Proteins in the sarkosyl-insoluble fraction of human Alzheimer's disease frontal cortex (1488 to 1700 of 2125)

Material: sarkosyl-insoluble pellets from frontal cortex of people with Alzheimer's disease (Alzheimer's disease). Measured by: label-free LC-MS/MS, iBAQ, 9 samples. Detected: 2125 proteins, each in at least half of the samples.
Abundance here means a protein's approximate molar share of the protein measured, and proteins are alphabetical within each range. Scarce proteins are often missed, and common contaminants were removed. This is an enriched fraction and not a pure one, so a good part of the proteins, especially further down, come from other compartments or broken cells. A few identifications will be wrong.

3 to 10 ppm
{"symbol": "ABCF1", "description": "ATP-binding cassette sub-family F member 1", "usual_location": "cytoplasm and nucleus"}
{"symbol": "ABCF2", "description": "ATP-binding cassette sub-family F member 2", "usual_location": ""}
{"symbol": "ABHD6", "description": "Monoacylglycerol lipase ABHD6", "usual_location": "late endosome membrane and lysosome"}
{"symbol": "ABLIM3", "description": "Actin-binding LIM protein 3", "usual_location": "cytoplasm"}
{"symbol": "ACAA2", "description": "3-ketoacyl-CoA thiolase, mitochondrial", "usual_location": "mitochondrion"}
{"symbol": "ACAT2", "description": "Acetyl-CoA acetyltransferase, cytosolic", "usual_location": "cytoplasm and cytosol"}
{"symbol": "ADARB1", "description": "Double-stranded RNA-specific editase 1", "usual_location": "nucleus and nucleolus"}
{"symbol": "AKT1", "description": "RAC-alpha serine/threonine-protein kinase", "usual_location": "cytoplasm and nucleus"}
{"symbol": "ARHGAP26", "description": "Rho GTPase-activating protein 26", "usual_location": "endosome membrane and cytoplasm"}
{"symbol": "ARRB1", "description": "Beta-arrestin-1", "usual_location": "cytoplasm and nucleus"}
{"symbol": "ASRGL1", "description": "Isoaspartyl peptidase/L-asparaginase", "usual_location": "cytoplasm"}
{"symbol": "ATE1", "description": "Arginyl-tRNA--protein transferase 1", "usual_location": "nucleus and cytoplasm"}
{"symbol": "ATG9A", "description": "Autophagy-related protein 9A", "usual_location": "preautophagosomal structure membrane and cytoplasmic vesicle"}
{"symbol": "ATP5PO", "description": "ATP synthase peripheral stalk subunit OSCP, mitochondrial", "usual_location": "mitochondrion"}
{"symbol": "BAG5", "description": "BAG family molecular chaperone regulator 5", "usual_location": ""}
{"symbol": "BROX", "description": "BRO1 domain-containing protein BROX", "usual_location": "nucleus"}
{"symbol": "BUB3", "description": "Mitotic checkpoint protein BUB3", "usual_location": "nucleus and chromosome"}
{"symbol": "C2orf69", "description": "Mitochondrial protein C2orf69", "usual_location": "mitochondrion"}
{"symbol": "CADM3", "description": "Cell adhesion molecule 3", "usual_location": "cell membrane and cell junction"}
{"symbol": "CAMSAP1", "description": "Calmodulin-regulated spectrin-associated protein 1", "usual_location": "cytoplasm and cytoskeleton"}
{"symbol": "CCDC136", "description": "Coiled-coil domain-containing protein 136", "usual_location": "cytoplasmic vesicle and secretory vesicle"}
{"symbol": "CDC42BPA", "description": "Serine/threonine-protein kinase MRCK alpha", "usual_location": "cytoplasm and cell projection"}
{"symbol": "CDC5L", "description": "Cell division cycle 5-like protein", "usual_location": "nucleus and cytoplasm"}
{"symbol": "CELF6", "description": "CUGBP Elav-like family member 6", "usual_location": "nucleus and cytoplasm"}
{"symbol": "CEP170", "description": "Centrosomal protein of 170 kDa", "usual_location": "cytoplasm and cytoskeleton"}
{"symbol": "CLDN11", "description": "Claudin-11", "usual_location": "cell junction and tight junction"}
{"symbol": "CMPK2", "description": "UMP-CMP kinase 2, mitochondrial", "usual_location": "mitochondrion"}
{"symbol": "COPS2", "description": "COP9 signalosome complex subunit 2", "usual_location": "cytoplasm and nucleus"}
{"symbol": "CSK", "description": "Tyrosine-protein kinase CSK", "usual_location": "cytoplasm and cell membrane"}
{"symbol": "CTHRC1", "description": "Collagen triple helix repeat-containing protein 1", "usual_location": "secreted and extracellular space"}
{"symbol": "CTNNA2", "description": "Catenin alpha-2", "usual_location": "cell membrane and cytoplasm"}
{"symbol": "DCTN5", "description": "Dynactin subunit 5", "usual_location": "cytoplasm and cytoskeleton"}
{"symbol": "DDX39A", "description": "ATP-dependent RNA helicase DDX39A", "usual_location": "nucleus and cytoplasm"}
{"symbol": "DDX6", "description": "Probable ATP-dependent RNA helicase DDX6", "usual_location": "cytoplasm and p-body"}
{"symbol": "DLG2", "description": "Disks large homolog 2", "usual_location": "cell membrane and postsynaptic density"}
{"symbol": "DNAJA2", "description": "DnaJ homolog subfamily A member 2", "usual_location": "membrane"}
{"symbol": "DNAJC5", "description": "DnaJ homolog subfamily C member 5", "usual_location": "cytoplasm and cytosol"}
{"symbol": "EIF2B5", "description": "Translation initiation factor eIF2B subunit epsilon", "usual_location": "cytoplasm and cytosol"}
{"symbol": "EIF2S1", "description": "Eukaryotic translation initiation factor 2 subunit 1", "usual_location": "cytoplasm and stress granule"}
{"symbol": "EIF3A", "description": "Eukaryotic translation initiation factor 3 subunit A", "usual_location": "cytoplasm"}
{"symbol": "EIF3C/EIF3CL", "description": "Eukaryotic translation initiation factor 3 subunit C", "usual_location": "cytoplasm"}
{"symbol": "EIF4G2", "description": "Eukaryotic translation initiation factor 4 gamma 2", "usual_location": ""}
{"symbol": "EMILIN1", "description": "EMILIN-1", "usual_location": "secreted and extracellular space"}
{"symbol": "EPB41L4B", "description": "Band 4.1-like protein 4B", "usual_location": "cytoplasm and cell junction"}
{"symbol": "EPHA4", "description": "Ephrin type-A receptor 4", "usual_location": "cell membrane and cell projection"}
{"symbol": "EPS15L1", "description": "Epidermal growth factor receptor substrate 15-like 1", "usual_location": "cell membrane and nucleus"}
{"symbol": "FAM50A/FAM50B", "description": "Protein FAM50A", "usual_location": "nucleus"}
{"symbol": "FGF1", "description": "Fibroblast growth factor 1", "usual_location": "secreted and cytoplasm"}
{"symbol": "FLNA", "description": "Filamin-A", "usual_location": "cytoplasm and cell cortex"}
{"symbol": "FRMD4A", "description": "FERM domain-containing protein 4A", "usual_location": "cytoplasm and cytoskeleton"}
{"symbol": "FRZB", "description": "Secreted frizzled-related protein 3", "usual_location": "secreted"}
{"symbol": "GABRB1", "description": "Gamma-aminobutyric acid receptor subunit beta-1", "usual_location": "postsynaptic cell membrane and cell membrane"}
{"symbol": "GAS8", "description": "Dynein regulatory complex subunit 4", "usual_location": "cytoplasm and cytoskeleton"}
{"symbol": "GCLC", "description": "Glutamate--cysteine ligase catalytic subunit", "usual_location": ""}
{"symbol": "GDAP1", "description": "Ganglioside-induced differentiation-associated protein 1", "usual_location": "mitochondrion and cytoplasm"}
{"symbol": "GLIPR2", "description": "Golgi-associated plant pathogenesis-related protein 1", "usual_location": "Golgi"}
{"symbol": "GPS1", "description": "COP9 signalosome complex subunit 1", "usual_location": "cytoplasm and nucleus"}
{"symbol": "GSTM1", "description": "Glutathione S-transferase Mu 1", "usual_location": "cytoplasm"}
{"symbol": "HDAC2/HDAC1", "description": "Histone deacetylase 2", "usual_location": "nucleus and cytoplasm"}
{"symbol": "ILF3", "description": "Interleukin enhancer-binding factor 3", "usual_location": "nucleus and nucleolus"}
{"symbol": "IMPA1", "description": "Inositol monophosphatase 1", "usual_location": "cytoplasm"}
{"symbol": "INF2", "description": "Inverted formin-2", "usual_location": "cytoplasm and perinuclear region"}
{"symbol": "IPO9", "description": "Importin-9", "usual_location": "cytoplasm and nucleus"}
{"symbol": "IQGAP1", "description": "Ras GTPase-activating-like protein IQGAP1", "usual_location": "cell membrane and nucleus"}
{"symbol": "KALRN", "description": "Kalirin", "usual_location": "cytoplasm and cytoskeleton"}
{"symbol": "KCNAB2", "description": "Voltage-gated potassium channel subunit beta-2", "usual_location": "cytoplasm and membrane"}
{"symbol": "KCTD12", "description": "BTB/POZ domain-containing protein KCTD12", "usual_location": "presynaptic cell membrane and postsynaptic cell membrane"}
{"symbol": "KYAT3", "description": "Kynurenine--oxoglutarate transaminase 3", "usual_location": ""}
{"symbol": "LARP1", "description": "La-related protein 1", "usual_location": "cytoplasm and cytoplasmic granule"}
{"symbol": "LMTK3", "description": "Serine/threonine-protein kinase LMTK3", "usual_location": "membrane and cell projection"}
{"symbol": "LSM12", "description": "Protein LSM12", "usual_location": "cytoplasm"}
{"symbol": "LSM14B", "description": "Protein LSM14 homolog B", "usual_location": "cytoplasm and cytoplasmic ribonucleoprotein granule"}
{"symbol": "MAP4", "description": "Microtubule-associated protein 4", "usual_location": "cytoplasm and cytoskeleton"}
{"symbol": "MMS19", "description": "MMS19 nucleotide excision repair protein homolog", "usual_location": "nucleus and cytoplasm"}
{"symbol": "MOB2", "description": "MOB kinase activator 2", "usual_location": "nucleus and cytoplasm"}
{"symbol": "MTMR6", "description": "Phosphatidylinositol-3,5-bisphosphate 3-phosphatase MTMR6", "usual_location": "cytoplasm and endoplasmic reticulum"}
{"symbol": "MYLK", "description": "Myosin light chain kinase, smooth muscle", "usual_location": "cytoplasm and cell projection"}
{"symbol": "NAP1L4", "description": "Nucleosome assembly protein 1-like 4", "usual_location": "nucleus and cytoplasm"}
{"symbol": "NEK7", "description": "Serine/threonine-protein kinase Nek7", "usual_location": "nucleus and cytoplasm"}
{"symbol": "NF1", "description": "Neurofibromin", "usual_location": "nucleus and nucleolus"}
{"symbol": "NHERF2", "description": "Na(+)/H(+) exchange regulatory cofactor NHE-RF2", "usual_location": "endomembrane system and nucleus"}
{"symbol": "NMRAL1", "description": "NmrA-like family domain-containing protein 1", "usual_location": "cytoplasm and perinuclear region"}
{"symbol": "NMT1", "description": "Glycylpeptide N-tetradecanoyltransferase 1", "usual_location": "cytoplasm and cytosol"}
{"symbol": "NTN1", "description": "Netrin-1", "usual_location": "secreted and cytoplasm"}
{"symbol": "OSBPL3", "description": "Oxysterol-binding protein-related protein 3", "usual_location": "endoplasmic reticulum and cytoplasm"}
{"symbol": "PAICS", "description": "Bifunctional phosphoribosylaminoimidazole carboxylase/phosphoribosylaminoimidazole succinocarboxamide synthetase", "usual_location": ""}
{"symbol": "PAK5", "description": "Serine/threonine-protein kinase PAK 5", "usual_location": "mitochondrion and cytoplasm"}
{"symbol": "PDCD6", "description": "Programmed cell death protein 6", "usual_location": "endoplasmic reticulum and cytoplasmic vesicle"}
{"symbol": "PDLIM5", "description": "PDZ and LIM domain protein 5", "usual_location": "postsynaptic density and presynapse"}
{"symbol": "PFDN1", "description": "Prefoldin subunit 1", "usual_location": ""}
{"symbol": "PITPNM1", "description": "Membrane-associated phosphatidylinositol transfer protein 1", "usual_location": "cytoplasm and Golgi"}
{"symbol": "PLCL2", "description": "Inactive phospholipase C-like protein 2", "usual_location": "cytoplasm"}
{"symbol": "PLEKHA5", "description": "Pleckstrin homology domain-containing family A member 5", "usual_location": "cytoplasm"}
{"symbol": "PPIG", "description": "Peptidyl-prolyl cis-trans isomerase G", "usual_location": "nucleus"}
{"symbol": "PPP1R7", "description": "Protein phosphatase 1 regulatory subunit 7", "usual_location": "nucleus"}
{"symbol": "PPP2R2C", "description": "Serine/threonine-protein phosphatase 2A 55 kDa regulatory subunit B gamma isoform", "usual_location": ""}
{"symbol": "PREB", "description": "Guanine nucleotide-exchange factor SEC12", "usual_location": "endoplasmic reticulum and nucleus"}
{"symbol": "PREX1", "description": "Phosphatidylinositol 3,4,5-trisphosphate-dependent Rac exchanger 1 protein", "usual_location": "cytoplasm and cytosol"}
{"symbol": "PRPF8", "description": "Pre-mRNA-processing-splicing factor 8", "usual_location": "nucleus"}
{"symbol": "PSMC3", "description": "26S proteasome regulatory subunit 6A", "usual_location": "cytoplasm and nucleus"}
{"symbol": "PTGR3", "description": "Prostaglandin reductase 3", "usual_location": "peroxisome"}
{"symbol": "PTPN11", "description": "Tyrosine-protein phosphatase non-receptor type 11", "usual_location": "cytoplasm and nucleus"}
{"symbol": "PTPRE", "description": "Receptor-type tyrosine-protein phosphatase epsilon", "usual_location": "cell membrane and cytoplasm"}
{"symbol": "RAB5B", "description": "Ras-related protein Rab-5B", "usual_location": "cell membrane and early endosome membrane"}
{"symbol": "RAB6A", "description": "Ras-related protein Rab-6A", "usual_location": "Golgi and cytoplasmic vesicle"}
{"symbol": "RABL2B/RABL2A", "description": "Rab-like protein 2B", "usual_location": "cytoplasm and cytoskeleton"}
{"symbol": "RASAL2", "description": "Ras GTPase-activating protein nGAP", "usual_location": ""}
{"symbol": "RAVER1", "description": "Ribonucleoprotein PTB-binding 1", "usual_location": "nucleus and cytoplasm"}
{"symbol": "RBFOX2", "description": "RNA binding protein fox-1 homolog 2", "usual_location": "nucleus and cytoplasm"}
{"symbol": "RBM22", "description": "Pre-mRNA-splicing factor RBM22", "usual_location": "nucleus and cytoplasm"}
{"symbol": "RCAN1", "description": "Calcipressin-1", "usual_location": ""}
{"symbol": "RELA", "description": "Transcription factor p65", "usual_location": "nucleus and cytoplasm"}
{"symbol": "RIN1", "description": "Ras and Rab interactor 1", "usual_location": "cytoplasm and membrane"}
{"symbol": "RPL10A", "description": "Large ribosomal subunit protein uL1", "usual_location": "cytoplasm"}
{"symbol": "RPRD1B", "description": "Regulation of nuclear pre-mRNA domain-containing protein 1B", "usual_location": "nucleus"}
{"symbol": "RPS9", "description": "Small ribosomal subunit protein uS4", "usual_location": "cytoplasm and nucleus"}
{"symbol": "SLC12A2", "description": "Solute carrier family 12 member 2", "usual_location": "basolateral cell membrane"}
{"symbol": "SLC25A4", "description": "ADP/ATP translocase 1", "usual_location": "mitochondrion and membrane"}
{"symbol": "SLC27A4", "description": "Long-chain fatty acid transport protein 4", "usual_location": "endoplasmic reticulum"}
{"symbol": "SMARCA2", "description": "SWI/SNF-related matrix-associated actin-dependent regulator of chromatin subfamily A member 2", "usual_location": "nucleus"}
{"symbol": "SMU1", "description": "WD40 repeat-containing protein SMU1", "usual_location": "cytoplasm and nucleus"}
{"symbol": "SMYD5", "description": "Protein-lysine N-trimethyltransferase SMYD5", "usual_location": "cytoplasm"}
{"symbol": "SNRNP40", "description": "U5 small nuclear ribonucleoprotein 40 kDa protein", "usual_location": "nucleus"}
{"symbol": "SNX30", "description": "Sorting nexin-30", "usual_location": "early endosome membrane"}
{"symbol": "SORBS2", "description": "Sorbin and SH3 domain-containing protein 2", "usual_location": "cytoplasm and perinuclear region"}
{"symbol": "SPOCK2", "description": "Testican-2", "usual_location": "secreted and extracellular space"}
{"symbol": "SRRM1", "description": "Serine/arginine repetitive matrix protein 1", "usual_location": "nucleus"}
{"symbol": "STXBP3", "description": "Syntaxin-binding protein 3", "usual_location": "cytoplasm and cytosol"}
{"symbol": "SUPT5H", "description": "Transcription elongation factor SPT5", "usual_location": "nucleus"}
{"symbol": "SYK", "description": "Tyrosine-protein kinase SYK", "usual_location": "cell membrane and cytoplasm"}
{"symbol": "SYT2", "description": "Synaptotagmin-2", "usual_location": "cytoplasmic vesicle and secretory vesicle"}
{"symbol": "TBC1D4", "description": "TBC1 domain family member 4", "usual_location": "cytoplasm"}
{"symbol": "TCERG1", "description": "Transcription elongation regulator 1", "usual_location": "nucleus"}
{"symbol": "TCF25", "description": "Ribosome quality control complex subunit TCF25", "usual_location": "nucleus and cytoplasm"}
{"symbol": "TF", "description": "Serotransferrin", "usual_location": "secreted"}
{"symbol": "TJP1", "description": "Tight junction protein 1", "usual_location": "cell membrane and cell junction"}
{"symbol": "TNPO1", "description": "Transportin-1", "usual_location": "cytoplasm and nucleus"}
{"symbol": "TRA2A", "description": "Transformer-2 protein homolog alpha", "usual_location": "nucleus"}
{"symbol": "TRAPPC9", "description": "Trafficking protein particle complex subunit 9", "usual_location": "Golgi and endoplasmic reticulum"}
{"symbol": "TSFM", "description": "Elongation factor Ts, mitochondrial", "usual_location": "mitochondrion"}
{"symbol": "TSPYL4", "description": "Testis-specific Y-encoded-like protein 4", "usual_location": ""}
{"symbol": "TTYH2", "description": "Protein tweety homolog 2", "usual_location": "cell membrane"}
{"symbol": "UBA5", "description": "Ubiquitin-like modifier-activating enzyme 5", "usual_location": "cytoplasm and nucleus"}
{"symbol": "UBE2Q1", "description": "Ubiquitin-conjugating enzyme E2 Q1", "usual_location": "nucleus and cell projection"}
{"symbol": "UBQLN2", "description": "Ubiquilin-2", "usual_location": "cytoplasm and nucleus"}
{"symbol": "UBR3", "description": "E3 ubiquitin-protein ligase UBR3", "usual_location": "membrane"}
{"symbol": "UGP2", "description": "UTP--glucose-1-phosphate uridylyltransferase", "usual_location": "cytoplasm"}
{"symbol": "USP10", "description": "Ubiquitin carboxyl-terminal hydrolase 10", "usual_location": "cytoplasm and nucleus"}
{"symbol": "VAT1", "description": "Synaptic vesicle membrane protein VAT-1 homolog", "usual_location": "cytoplasm and mitochondrion"}
{"symbol": "VPS26A", "description": "Vacuolar protein sorting-associated protein 26A", "usual_location": "cytoplasm and endosome membrane"}
{"symbol": "YARS1", "description": "Tyrosine--tRNA ligase, cytoplasmic", "usual_location": "cytoplasm and nucleus"}
{"symbol": "YKT6", "description": "Synaptobrevin homolog YKT6", "usual_location": "cytoplasm and cytosol"}
{"symbol": "YTHDF2", "description": "YTH domain-containing family protein 2", "usual_location": "cytoplasm and cytosol"}
{"symbol": "ZC3H7B", "description": "Zinc finger CCCH domain-containing protein 7B", "usual_location": "nucleus"}
{"symbol": "ZNF512", "description": "Zinc finger protein 512", "usual_location": "nucleus"}

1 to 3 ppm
{"symbol": "AHNAK", "description": "Neuroblast differentiation-associated protein AHNAK", "usual_location": "nucleus"}
{"symbol": "ARFGEF3", "description": "Brefeldin A-inhibited guanine nucleotide-exchange protein 3", "usual_location": "cytoplasm and cytoplasmic vesicle"}
{"symbol": "ARHGAP32", "description": "Rho GTPase-activating protein 32", "usual_location": "postsynaptic density and cell projection"}
{"symbol": "ARHGAP5", "description": "Rho GTPase-activating protein 5", "usual_location": "cytoplasm and cell membrane"}
{"symbol": "ARMT1", "description": "Damage-control phosphatase ARMT1", "usual_location": ""}
{"symbol": "ASAH1", "description": "Acid ceramidase", "usual_location": "lysosome and secreted"}
{"symbol": "ATP2B4", "description": "Plasma membrane calcium-transporting ATPase 4", "usual_location": "cell membrane and cell projection"}
{"symbol": "CALR", "description": "Calreticulin", "usual_location": "endoplasmic reticulum and cytoplasm"}
{"symbol": "CARNS1", "description": "Carnosine synthase 1", "usual_location": ""}
{"symbol": "CC2D1A", "description": "Coiled-coil and C2 domain-containing protein 1A", "usual_location": "cytoplasm and nucleus"}
{"symbol": "CIT", "description": "Citron Rho-interacting kinase", "usual_location": "cytoplasm"}
{"symbol": "CLCN7", "description": "H(+)/Cl(-) exchange transporter 7", "usual_location": "lysosome"}
{"symbol": "CPNE3", "description": "Copine-3", "usual_location": "nucleus and cytoplasm"}
{"symbol": "DERL1", "description": "Derlin-1", "usual_location": "endoplasmic reticulum"}
{"symbol": "DIAPH1", "description": "Protein diaphanous homolog 1", "usual_location": "cell membrane and cell projection"}
{"symbol": "DOCK4", "description": "Dedicator of cytokinesis protein 4", "usual_location": "cell membrane and cell projection"}
{"symbol": "ECH1", "description": "Delta(3,5)-Delta(2,4)-dienoyl-CoA isomerase, mitochondrial", "usual_location": "mitochondrion and peroxisome"}
{"symbol": "EIF4A3", "description": "Eukaryotic initiation factor 4A-III", "usual_location": "nucleus and cytoplasm"}
{"symbol": "FAM171A2", "description": "Protein FAM171A2", "usual_location": "membrane"}
{"symbol": "FMNL2", "description": "Formin-like protein 2", "usual_location": "cytoplasm"}
{"symbol": "G3BP1", "description": "Ras GTPase-activating protein-binding protein 1", "usual_location": "cytoplasm and cytosol"}
{"symbol": "HECW2", "description": "E3 ubiquitin-protein ligase HECW2", "usual_location": "cytoplasm and cytoskeleton"}
{"symbol": "HSP90B1", "description": "Endoplasmin", "usual_location": "endoplasmic reticulum and sarcoplasmic reticulum lumen"}
{"symbol": "LIMS1", "description": "LIM and senescent cell antigen-like-containing domain protein 1", "usual_location": "cell junction and focal adhesion"}
{"symbol": "MAPK8", "description": "Mitogen-activated protein kinase 8", "usual_location": "cytoplasm and nucleus"}
{"symbol": "MRI1", "description": "Methylthioribose-1-phosphate isomerase", "usual_location": "nucleus and cytoplasm"}
{"symbol": "MSH2", "description": "DNA mismatch repair protein Msh2", "usual_location": "nucleus and chromosome"}
{"symbol": "MX1", "description": "Interferon-induced GTP-binding protein Mx1", "usual_location": "cytoplasm and endoplasmic reticulum"}
{"symbol": "MYH7/MYH6", "description": "Myosin-7", "usual_location": "cytoplasm and myofibril"}
{"symbol": "MYRIP", "description": "Rab effector MyRIP", "usual_location": "cytoplasm and perinuclear region"}
{"symbol": "PAK1", "description": "Serine/threonine-protein kinase PAK 1", "usual_location": "cytoplasm and cell junction"}
{"symbol": "PITHD1", "description": "PITH domain-containing protein 1", "usual_location": "cytoplasm"}
{"symbol": "PLCD1", "description": "1-phosphatidylinositol 4,5-bisphosphate phosphodiesterase delta-1", "usual_location": ""}
{"symbol": "PPFIA4", "description": "Liprin-alpha-4", "usual_location": "cytoplasm and cell surface"}
{"symbol": "PSIP1", "description": "PC4 and SFRS1-interacting protein", "usual_location": "nucleus"}
{"symbol": "PSMD11", "description": "26S proteasome non-ATPase regulatory subunit 11", "usual_location": "nucleus and cytoplasm"}
{"symbol": "PTPRF", "description": "Receptor-type tyrosine-protein phosphatase F", "usual_location": "membrane"}
{"symbol": "PURB", "description": "Transcriptional regulator protein Pur-beta", "usual_location": "nucleus"}
{"symbol": "QRICH1", "description": "Transcriptional regulator QRICH1", "usual_location": "nucleus and cytoplasm"}
{"symbol": "RAB12", "description": "Ras-related protein Rab-12", "usual_location": "recycling endosome membrane and lysosome"}
{"symbol": "RAD23A", "description": "UV excision repair protein RAD23 homolog A", "usual_location": "nucleus"}
{"symbol": "RASIP1", "description": "Ras-interacting protein 1", "usual_location": "cytoplasm and perinuclear region"}
{"symbol": "RCN2", "description": "Reticulocalbin-2", "usual_location": "endoplasmic reticulum"}
{"symbol": "RNF31", "description": "E3 ubiquitin-protein ligase RNF31", "usual_location": "cytoplasm"}
{"symbol": "RPS6KA4", "description": "Ribosomal protein S6 kinase alpha-4", "usual_location": "nucleus"}
{"symbol": "RTF2", "description": "Replication termination factor 2", "usual_location": "chromosome"}
{"symbol": "SERPINB6", "description": "Serpin B6", "usual_location": "cytoplasm"}
{"symbol": "SRGAP2", "description": "SLIT-ROBO Rho GTPase-activating protein 2", "usual_location": "cell membrane and cell projection"}
{"symbol": "SSRP1", "description": "FACT complex subunit SSRP1", "usual_location": "nucleus and nucleolus"}
{"symbol": "TAOK2", "description": "Serine/threonine-protein kinase TAO2", "usual_location": "cytoplasmic vesicle membrane and cytoplasm"}
{"symbol": "TCAF1", "description": "TRPM8 channel-associated factor 1", "usual_location": "cell membrane"}
{"symbol": "TIAM2", "description": "Rho guanine nucleotide exchange factor TIAM2", "usual_location": "cytoplasm and cell projection"}
{"symbol": "TRAF6", "description": "TNF receptor-associated factor 6", "usual_location": "cytoplasm and cell cortex"}
{"symbol": "TRAPPC10", "description": "Trafficking protein particle complex subunit 10", "usual_location": "Golgi"}
{"symbol": "UQCRC1", "description": "Cytochrome b-c1 complex subunit 1, mitochondrial", "usual_location": "mitochondrion"}
{"symbol": "USP47", "description": "Ubiquitin carboxyl-terminal hydrolase 47", "usual_location": "cytoplasm"}
{"symbol": "VAPB", "description": "Vesicle-associated membrane protein-associated protein B/C", "usual_location": "endoplasmic reticulum"}
{"symbol": "VPS4B", "description": "Vacuolar protein sorting-associated protein 4B", "usual_location": "late endosome membrane"}